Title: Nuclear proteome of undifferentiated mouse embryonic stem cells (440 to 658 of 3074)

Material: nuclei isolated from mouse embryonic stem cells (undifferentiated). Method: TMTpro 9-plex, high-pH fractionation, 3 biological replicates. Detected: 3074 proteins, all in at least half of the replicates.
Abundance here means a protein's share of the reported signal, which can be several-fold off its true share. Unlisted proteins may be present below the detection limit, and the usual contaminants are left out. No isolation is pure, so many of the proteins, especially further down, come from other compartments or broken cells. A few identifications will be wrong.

symbol,protein_name,amount (ppm)
Ncbp3,Nuclear cap-binding protein subunit 3,540
Cpsf3,Cleavage and polyadenylation specificity factor subunit 3,530
Enah,Protein enabled homolog,530
Baz1a,Bromodomain adjacent to zinc finger domain protein 1A,530
Suz12,Polycomb protein Suz12,530
Son,Protein SON,530
Csrp1,Cysteine and glycine-rich protein 1,530
Atad5,ATPase family AAA domain-containing protein 5,530
Mcm3,DNA replication licensing factor MCM3,530
Chd1,Chromodomain-helicase-DNA-binding protein 1,530
Mtf2,Metal-response element-binding transcription factor 2,530
Rrp7a,Ribosomal RNA-processing protein 7 homolog A,530
Surf6,Surfeit locus protein 6,530
Phf14,PHD finger protein 14,520
Rpl7l1,Large ribosomal subunit protein uL30-like 1,520
Mtrex,Exosome RNA helicase MTR4,520
Larp7,La-related protein 7,520
Prpf31,U4/U6 small nuclear ribonucleoprotein Prp31,520
Wdr36,WD repeat domain 36,510
Dazap1,DAZ-associated protein 1,510
Dnmt3l,DNA (cytosine-5)-methyltransferase 3-like,510
Polr1a,DNA-directed RNA polymerase I subunit RPA1,510
Pcgf2,Polycomb group RING finger protein 2,500
Septin9,Septin-9,500
Tcf20,Transcription factor 20,500
Prdx1,Peroxiredoxin-1,500
Atp5f1a,"ATP synthase F(1) complex subunit alpha, mitochondrial",500
Las1l,Ribosomal biogenesis protein LAS1L,500
Mdc1,Mediator of DNA damage checkpoint protein 1,500
Exosc8,Exosome complex component RRP43,500
Kri1,Protein KRI1 homolog,500
Ctbp2,C-terminal-binding protein 2,500
Eif2s2,Eukaryotic translation initiation factor 2 subunit 2,490
Krr1,KRR1 small subunit processome component homolog,490
Strbp,Spermatid perinuclear RNA-binding protein,490
Rae1,mRNA export factor,490
Rpl23,Large ribosomal subunit protein uL14,490
Kin,DNA/RNA-binding protein KIN17,490
Parn,Poly(A)-specific ribonuclease PARN,490
Puf60,Poly(U)-binding-splicing factor PUF60,480
Ran,GTP-binding nuclear protein Ran,480
Ddx19a,ATP-dependent RNA helicase DDX19A,480
Akap8,A-kinase anchor protein 8,480
Septin7,Septin,480
Rbm39,RNA-binding protein 39,480
Rcor2,REST corepressor 2,480
Ilf2,Interleukin enhancer-binding factor 2,480
Pwp2,Periodic tryptophan protein 2 homolog,480
Nop16,Nucleolar protein 16,480
Sart1,U4/U6.U5 tri-snRNP-associated protein 1,480
Pspc1,Paraspeckle component 1,480
Map4,Microtubule-associated protein 4,480
Snrnp40,U5 small nuclear ribonucleoprotein 40 kDa protein,470
Ppwd1,Peptidylprolyl isomerase domain and WD repeat-containing protein 1,470
Rps6,Small ribosomal subunit protein eS6,470
Kdm1a,Lysine-specific histone demethylase,470
Znf512,Zinc finger protein 512,470
Fip1l1,Pre-mRNA 3'-end-processing factor FIP1,470
Dlgap5,Disks large-associated protein 5,470
Cstf3,Cleavage stimulation factor subunit 3,470
Dnajc9,DnaJ homolog subfamily C member 9,470
Actr2,Actin-related protein 2,470
Tra2b,Transformer-2 protein homolog beta,470
Exosc5,Exosome complex component RRP46,460
Eno1,Alpha-enolase,460
Foxp1,Forkhead box protein P1,460
Utp11,Probable U3 small nucleolar RNA-associated protein 11,460
Ybx1,Y-box-binding protein 1,460
Luc7l2,Putative RNA-binding protein Luc7-like 2,460
Sbds,Ribosome maturation protein SBDS,460
Rplp0,Large ribosomal subunit protein uL10,450
Arid4a,AT-rich interactive domain-containing protein 4A,450
Ogt,UDP-N-acetylglucosamine--peptide N-acetylglucosaminyltransferase 110 kDa subunit,450
Cpsf7,Cleavage and polyadenylation specificity factor subunit 7,450
Hadha,"Trifunctional enzyme subunit alpha, mitochondrial",450
Brd7,Bromodomain-containing protein 7,450
Atad2,ATPase family AAA domain-containing protein 2,450
Nacc1,Nucleus accumbens-associated protein 1,450
Ppid,Peptidyl-prolyl cis-trans isomerase D,440
Ppp1r10,Serine/threonine-protein phosphatase 1 regulatory subunit 10,440
Prpf3,U4/U6 small nuclear ribonucleoprotein Prp3,440
Capzb,F-actin-capping protein subunit beta,440
Ctnna1,Catenin alpha-1,440
Dync1li1,Cytoplasmic dynein 1 light intermediate chain 1,430
Ddx56,Probable ATP-dependent RNA helicase DDX56,430
Fen1,Flap endonuclease 1,430
Rpf2,Ribosome production factor 2 homolog,430
Raly,RNA-binding protein Raly,430
Hnrnpll,Heterogeneous nuclear ribonucleoprotein L-like,430
Kif20a,Kinesin-like protein KIF20A,430
H1-4,Histone H1.4,430
Pdia3,Protein disulfide-isomerase A3,430
Rbm17,Splicing factor 45,430
Ngdn,Neuroguidin,430
Ina,Alpha-internexin,430
Rrp9,U3 small nucleolar RNA-interacting protein 2,430
Yeats2,YEATS domain-containing protein 2,430
Zfp936,Zinc finger protein 936,430
Nudt21,Cleavage and polyadenylation specificity factor subunit 5,420
Ddx42,ATP-dependent RNA helicase DDX42,420
Wdr18,WD repeat-containing protein 18,420
Pou5f1,"POU domain, class 5, transcription factor 1",420
Kdm4c,Lysine-specific demethylase 4C,420
Brca1,Breast cancer type 1 susceptibility protein homolog,420
Gcn1,Stalled ribosome sensor GCN1,420
Irf2bpl,Probable E3 ubiquitin-protein ligase IRF2BPL,420
Eif4a3,Eukaryotic initiation factor 4A-III,420
Utp18,U3 small nucleolar RNA-associated protein 18 homolog,420
Max,Protein max,420
Ywhaz,14-3-3 protein zeta/delta,410
Dkc1,H/ACA ribonucleoprotein complex subunit DKC1,410
Sugp1,SURP and G-patch domain-containing protein 1,410
Hpf1,Histone PARylation factor 1,410
Ywhaq,14-3-3 protein theta,410
Rrp1,Ribosomal RNA processing protein 1 homolog A,410
Bop1,Ribosome biogenesis protein BOP1,410
Nol7,U3 small nucleolar RNA-associated protein NOL7,410
Dnaja1,DnaJ homolog subfamily A member 1,410
Ankrd11,Ankyrin repeat domain-containing protein 11,410
Terf2,Telomeric repeat-binding factor 2,410
Rps8,Small ribosomal subunit protein eS8,410
Fbl,rRNA 2'-O-methyltransferase fibrillarin,410
Ncaph,Condensin complex subunit 2,410
Jade1,Protein Jade-1,400
Smc6,Structural maintenance of chromosomes protein 6,400
Cdc26,Anaphase-promoting complex subunit CDC26,400
Ddx23,RNA helicase,400
Coro1b,Coronin-1B,400
Ddx46,Probable ATP-dependent RNA helicase DDX46,400
Lin28a,Protein lin-28 homolog A,400
Ddx50,ATP-dependent RNA helicase DDX50,400
Plk1,Serine/threonine-protein kinase PLK1,400
Nup160,Nuclear pore complex protein Nup160,400
Sub1,Activated RNA polymerase II transcriptional coactivator p15,400
Eif4a1,Eukaryotic initiation factor 4A-I,400
Zc3hc1,Nuclear-interacting partner of ALK,400
Mphosph6,M-phase phosphoprotein 6,400
Dido1,Death-inducer obliterator 1,400
Xrcc1,DNA repair protein XRCC1,400
Utp6,U3 small nucleolar RNA-associated protein 6 homolog,400
Rps4x,Small ribosomal subunit protein eS4,400
Syne2,Nesprin-2,400
Actc1,"Actin, alpha cardiac muscle 1",400
Iws1,Protein IWS1 homolog,390
Cct7,T-complex protein 1 subunit eta,390
Rcc1,Regulator of chromosome condensation,390
Stip1,Stress-induced-phosphoprotein 1,390
Pabpc4,Polyadenylate-binding protein,390
Sf3a2,Splicing factor 3A subunit 2,380
Lbr,Delta(14)-sterol reductase LBR,380
Bard1,BRCA1-associated RING domain protein 1,380
Daxx,Death domain-associated protein 6,380
Nifk,MKI67 FHA domain-interacting nucleolar phosphoprotein,380
Gle1,mRNA export factor GLE1,380
Brd3,Bromodomain-containing protein 3,380
Lsm7,U6 snRNA-associated Sm-like protein LSm7,370
Rps21,Small ribosomal subunit protein eS21,370
Spen,Msx2-interacting protein,370
Aen,Apoptosis-enhancing nuclease,370
Znf143,Zinc finger protein 143,370
Polr2d,DNA-directed RNA polymerase II subunit RPB4,370
Scaf11,SR-related CTD-associated factor 11,370
Mre11,Double-strand break repair protein MRE11,370
Ywhae,14-3-3 protein epsilon,370
Isy1,Pre-mRNA-splicing factor ISY1 homolog,370
Gm20390,Nucleoside diphosphate kinase,370
Hmga1,High mobility group protein HMG-I/HMG-Y,370
Nasp,Nuclear autoantigenic sperm protein,370
Ipo5,Importin-5,360
Rnf20,E3 ubiquitin-protein ligase BRE1A,360
Hspa4,Heat shock 70 kDa protein 4,360
Rpl30,Large ribosomal subunit protein eL30,360
Zfp600,Zinc finger protein 600,360
Ppp1r18,Phostensin,360
Nap1l1,Nucleosome assembly protein 1-like 1,360
Zfp326,Zinc finger protein 326,360
Rpl15,Large ribosomal subunit protein eL15,360
Tpt1,Translationally-controlled tumor protein,360
Ddx1,ATP-dependent RNA helicase DDX1,350
Incenp,Inner centromere protein,350
Orc5,Origin recognition complex subunit 5,350
Pcna,Proliferating cell nuclear antigen,350
Pcm1,Pericentriolar material 1 protein,350
Kif11,Kinesin-like protein KIF11,350
Cdca8,Borealin,350
Hmgn2,Non-histone chromosomal protein HMG-17,350
Pgk1,Phosphoglycerate kinase 1,350
Rlf,Rearranged L-myc fusion sequence,350
Usp7,Ubiquitin carboxyl-terminal hydrolase 7,350
Rbbp7,Histone-binding protein RBBP7,350
Nip7,60S ribosome subunit biogenesis protein NIP7 homolog,350
Dctn1,Dynactin subunit 1,350
Rfc4,Replication factor C subunit 4,350
Hdgfl2,Hepatoma-derived growth factor-related protein 2,340
Abt1,Activator of basal transcription 1,340
Ccdc86,Coiled-coil domain-containing protein 86,340
Gatad2b,Transcriptional repressor p66-beta,340
Rpl10,Large ribosomal subunit protein uL16,340
Rpl27a,Large ribosomal subunit protein uL15,340
Xrn2,5'-3' exoribonuclease 2,340
Kif22,Kinesin-like protein KIF22,340
Hspa5,Endoplasmic reticulum chaperone BiP,340
Polr2b,DNA-directed RNA polymerase II subunit RPB2,340
Paf1,RNA polymerase II-associated factor 1 homolog,340
C1d,Nuclear nucleic acid-binding protein C1D,340
Hist1h2bp,Histone H2B type 1-P,340
Akap12,A-kinase anchor protein 12,330
Fkbp4,Peptidyl-prolyl cis-trans isomerase FKBP4,330
Lsm6,U6 snRNA-associated Sm-like protein LSm6,330
Rack1,Small ribosomal subunit protein RACK1,330
Zfp217,Zinc finger protein 217,330
Setdb1,Histone-lysine N-methyltransferase SETDB1,330
Chd8,Chromodomain-helicase-DNA-binding protein 8,330
Fxr1,RNA-binding protein FXR1,330
Sympk,Symplekin,330
Rpl21,Large ribosomal subunit protein eL21,330
Yy1,Transcriptional repressor protein YY1,330
Psmd13,26S proteasome non-ATPase regulatory subunit 13,330
Ppp1cb,Serine/threonine-protein phosphatase PP1-beta catalytic subunit,330